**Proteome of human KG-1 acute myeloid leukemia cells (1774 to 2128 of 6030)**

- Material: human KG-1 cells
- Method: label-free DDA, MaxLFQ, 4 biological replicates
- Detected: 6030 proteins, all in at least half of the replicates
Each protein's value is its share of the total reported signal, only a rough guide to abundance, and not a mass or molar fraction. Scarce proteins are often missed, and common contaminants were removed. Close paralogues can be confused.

- UBA5 — 82 ppm
- RPA3 — 82 ppm
- CASP3 — 82 ppm
- METTL13 — 82 ppm
- NDUFV2 — 82 ppm
- PIP4K2A — 82 ppm
- XRCC1 — 82 ppm
- LGALS9 — 82 ppm
- MIA2 — 82 ppm
- BPNT1 — 82 ppm
- RPF2 — 82 ppm
- TELO2 — 82 ppm
- CTBP2 — 82 ppm
- SUPV3L1 — 82 ppm
- SNX6 — 82 ppm
- CARM1 — 81 ppm
- SPG7 — 81 ppm
- DOCK11 — 81 ppm
- CUTA — 81 ppm
- CDK12 — 81 ppm
- PDCD6 — 81 ppm
- PSMB10 — 81 ppm
- NXF1 — 81 ppm
- MIX23 — 81 ppm
- EDC3 — 81 ppm
- M6PR — 81 ppm
- NOP16 — 81 ppm
- PICALM — 81 ppm
- IK — 81 ppm
- FAM136A — 81 ppm
- ATAD1 — 81 ppm
- PPID — 80 ppm
- TRMT1 — 80 ppm
- PSMB6 — 80 ppm
- PLCG2 — 80 ppm
- PAIP1 — 80 ppm
- NMD3 — 80 ppm
- GNG2 — 80 ppm
- HPCAL1 — 80 ppm
- PPM1F — 80 ppm
- NFKB1 — 80 ppm
- NDUFS7 — 80 ppm
- TMX3 — 80 ppm
- ABCD3 — 80 ppm
- CPSF3 — 80 ppm
- RPAP3 — 80 ppm
- RTF1 — 79 ppm
- PLOD1 — 79 ppm
- PTPA — 79 ppm
- ZC3H11A — 79 ppm
- DDX56 — 79 ppm
- BICD2 — 79 ppm
- OCIAD1 — 79 ppm
- CHTOP — 79 ppm
- PAF1 — 79 ppm
- MRPS27 — 78 ppm
- TPP1 — 78 ppm
- EIF2D — 78 ppm
- NOC4L — 78 ppm
- SLC1A4 — 78 ppm
- DDX47 — 78 ppm
- THOC1 — 78 ppm
- NOSIP — 78 ppm
- BLVRB — 78 ppm
- SEC23A — 78 ppm
- UTP15 — 78 ppm
- ABCF3 — 78 ppm
- ANKRD44 — 78 ppm
- DYNLL1 — 78 ppm
- MAPKAPK2 — 78 ppm
- GAR1 — 78 ppm
- ROCK2 — 78 ppm
- AARS2 — 78 ppm
- UNCX — 78 ppm
- EVL — 78 ppm
- UBE4A — 78 ppm
- UPF2 — 77 ppm
- BAZ1A — 77 ppm
- PPP6C — 77 ppm
- UBXN1 — 77 ppm
- FAHD2A — 77 ppm
- RRP15 — 77 ppm
- GPS1 — 77 ppm
- DNTTIP2 — 77 ppm
- SMPD4 — 77 ppm
- PPP2R5D — 77 ppm
- SCAF8 — 77 ppm
- PDCL3 — 77 ppm
- TIMM9 — 77 ppm
- EXOSC4 — 76 ppm
- UBE2D3/UBE2D2 — 76 ppm
- RBBP6 — 76 ppm
- PAK1IP1 — 76 ppm
- PHPT1 — 76 ppm
- TST — 76 ppm
- COPG2 — 76 ppm
- TBL2 — 76 ppm
- HSDL2 — 76 ppm
- CLASP1 — 76 ppm
- FLOT2 — 76 ppm
- ZPR1 — 76 ppm
- OSTF1 — 75 ppm
- SELPLG — 75 ppm
- HGS — 75 ppm
- GTF3C5 — 75 ppm
- TRIP13 — 75 ppm
- RPS10 — 75 ppm
- RAB11FIP1 — 75 ppm
- DNAJC11 — 75 ppm
- DUS3L — 75 ppm
- FAF2 — 75 ppm
- MTX2 — 75 ppm
- LRPAP1 — 74 ppm
- FANCD2 — 74 ppm
- BROX — 74 ppm
- TLN2 — 74 ppm
- PCID2 — 74 ppm
- NAXE — 74 ppm
- DHX38 — 74 ppm
- BIRC6 — 74 ppm
- CSTF3 — 74 ppm
- APPL1 — 74 ppm
- WAPL — 74 ppm
- NEK9 — 74 ppm
- PSME4 — 74 ppm
- ACOX1 — 74 ppm
- PSPH — 74 ppm
- EXOSC6 — 74 ppm
- HYPK — 74 ppm
- PHF6 — 74 ppm
- FKBP2 — 74 ppm
- REPS1 — 74 ppm
- SMIM24 — 74 ppm
- MTOR — 74 ppm
- ATP5MK — 74 ppm
- DRAP1 — 74 ppm
- LPCAT1 — 74 ppm
- NSDHL — 74 ppm
- HERC2 — 74 ppm
- GTPBP1 — 74 ppm
- POLR1D — 74 ppm
- ISG20L2 — 73 ppm
- GNG5 — 73 ppm
- ESF1 — 73 ppm
- NUP88 — 73 ppm
- PAFAH1B1 — 73 ppm
- MRPS31 — 73 ppm
- WDR75 — 73 ppm
- SMARCA2 — 73 ppm
- PTBP3 — 73 ppm
- VAPB — 73 ppm
- DDX20 — 73 ppm
- NIBAN2 — 73 ppm
- EIF2B4 — 73 ppm
- GCLC — 73 ppm
- RNPS1 — 73 ppm
- TMEM97 — 73 ppm
- MRPS7 — 73 ppm
- TRIR — 72 ppm
- RCN2 — 72 ppm
- THOC5 — 72 ppm
- FNTA — 72 ppm
- GOLPH3 — 72 ppm
- MCTS1 — 72 ppm
- PAPOLA — 72 ppm
- SPAG9 — 72 ppm
- SYPL1 — 72 ppm
- GIT2 — 72 ppm
- NDUFB11 — 72 ppm
- PRKRA — 72 ppm
- TBC1D15 — 72 ppm
- UBE2K — 72 ppm
- PLXNA1 — 72 ppm
- TIA1 — 72 ppm
- SETD3 — 72 ppm
- VTA1 — 71 ppm
- UAP1 — 71 ppm
- COASY — 71 ppm
- CLPB — 71 ppm
- CDC40 — 71 ppm
- DIDO1 — 71 ppm
- MGST3 — 71 ppm
- ATG3 — 71 ppm
- UQCR10 — 71 ppm
- LIMA1 — 71 ppm
- TUBA1C — 71 ppm
- AATF — 71 ppm
- MPHOSPH10 — 71 ppm
- PUM1 — 71 ppm
- MAGT1 — 71 ppm
- PPM1A — 71 ppm
- ATP5PF — 71 ppm
- UTP4 — 71 ppm
- RNASEH2A — 71 ppm
- PDXDC1 — 71 ppm
- UFM1 — 70 ppm
- ACOT2 — 70 ppm
- PRKCD — 70 ppm
- PCYT2 — 70 ppm
- FLOT1 — 70 ppm
- PFDN1 — 70 ppm
- NDUFA13 — 70 ppm
- RIOX2 — 70 ppm
- DCAF1 — 70 ppm
- TERF2IP — 70 ppm
- RAP1GDS1 — 70 ppm
- NIP7 — 70 ppm
- LSM4 — 70 ppm
- DCAF13 — 70 ppm
- PPP1R2/PPP1R2B — 70 ppm
- GSTK1 — 70 ppm
- VPS26B — 69 ppm
- AKR7A2 — 69 ppm
- GTF2F1 — 69 ppm
- OXR1 — 69 ppm
- GUSB — 69 ppm
- VPS26A — 69 ppm
- MRPS23 — 69 ppm
- TAP1 — 69 ppm
- DDRGK1 — 69 ppm
- PCM1 — 69 ppm
- IDH3G — 69 ppm
- KIF4A — 69 ppm
- GIT1 — 69 ppm
- UTP6 — 69 ppm
- SDF2L1 — 69 ppm
- DNAJC3 — 69 ppm
- SUMF2 — 69 ppm
- AKAP8 — 68 ppm
- TSR1 — 68 ppm
- DDX10 — 68 ppm
- TONSL — 68 ppm
- MAP1S — 68 ppm
- RALA — 68 ppm
- COPS5 — 68 ppm
- SCAMP1 — 68 ppm
- GRAP2 — 68 ppm
- STXBP3 — 68 ppm
- DTX3L — 68 ppm
- RNASEH2B — 68 ppm
- DENR — 68 ppm
- ITM2A — 68 ppm
- INTS13 — 68 ppm
- CISD2 — 68 ppm
- LARS2 — 68 ppm
- CPT2 — 68 ppm
- UTP18 — 68 ppm
- SNRPF — 68 ppm
- SH3PXD2B — 68 ppm
- PRKACB — 68 ppm
- TMEM33 — 67 ppm
- RFC1 — 67 ppm
- GOLGB1 — 67 ppm
- NENF — 67 ppm
- THYN1 — 67 ppm
- ATL2 — 67 ppm
- RPRD1B — 67 ppm
- RPIA — 67 ppm
- BCAT2 — 67 ppm
- TRMT6 — 67 ppm
- UBR7 — 67 ppm
- MORF4L1 — 67 ppm
- EXOC7 — 67 ppm
- MRPL15 — 67 ppm
- PPP1R12A — 67 ppm
- NCOA5 — 67 ppm
- WDR26 — 66 ppm
- COA7 — 66 ppm
- ATP6V0A2 — 66 ppm
- SPTLC2 — 66 ppm
- RGS10 — 66 ppm
- PIK3R1 — 66 ppm
- RDX — 66 ppm
- SCAF4 — 66 ppm
- ACTR1B — 66 ppm
- EIF1AD — 66 ppm
- ACADSB — 66 ppm
- TSFM — 66 ppm
- TRNT1 — 66 ppm
- STAM — 66 ppm
- ITGA2B — 66 ppm
- EIF2B5 — 66 ppm
- BRAT1 — 65 ppm
- GOLGA3 — 65 ppm
- ISG15 — 65 ppm
- WDR5 — 65 ppm
- PPP1R10 — 65 ppm
- EXOSC7 — 65 ppm
- ECHDC1 — 65 ppm
- TUBGCP3 — 65 ppm
- ERAP1 — 65 ppm
- GCDH — 65 ppm
- PM20D2 — 65 ppm
- TBC1D5 — 65 ppm
- SEPHS1 — 65 ppm
- OSGEP — 65 ppm
- PPP1CB — 65 ppm
- SMAP — 65 ppm
- POLR2C — 65 ppm
- MBD3 — 65 ppm
- STX7 — 65 ppm
- ACBD3 — 65 ppm
- ZC3H7A — 65 ppm
- SDCBP — 64 ppm
- ARHGAP30 — 64 ppm
- CHP1 — 64 ppm
- RELA — 64 ppm
- SQSTM1 — 64 ppm
- SRPRA — 64 ppm
- DHX29 — 64 ppm
- NELFB — 64 ppm
- CERS2 — 64 ppm
- NKRF — 64 ppm
- WASHC5 — 64 ppm
- DCAF7 — 64 ppm
- POLE3 — 64 ppm
- AGO2 — 63 ppm
- CLTB — 63 ppm
- VPS25 — 63 ppm
- CDK5RAP3 — 63 ppm
- PPP4R3A — 63 ppm
- TXNDC9 — 63 ppm
- UBQLN4 — 63 ppm
- MCCC1 — 63 ppm
- INTS3 — 63 ppm
- IREB2 — 63 ppm
- NDUFB9 — 63 ppm
- LARP4B — 63 ppm
- NADK2 — 63 ppm
- ZNF598 — 63 ppm
- HSPB1 — 63 ppm
- CPOX — 63 ppm
- GATAD2B — 63 ppm
- HEATR3 — 63 ppm
- SARDH — 63 ppm
- GTF3C4 — 62 ppm
- QKI — 62 ppm
- GNA13 — 62 ppm
- UFC1 — 62 ppm
- FBXO6 — 62 ppm
- GNL1 — 62 ppm
- FKBP8 — 62 ppm
- SMNDC1 — 62 ppm
- ZC3H14 — 62 ppm
- P3H1 — 62 ppm
- REXO2 — 62 ppm
- RANBP3 — 62 ppm
- RHOT2 — 62 ppm
- MRPL39 — 62 ppm
- NDC80 — 62 ppm
- NELFA — 62 ppm
- PRP4K — 62 ppm
- CSTF1 — 62 ppm
- HCCS — 61 ppm
- NOL11 — 61 ppm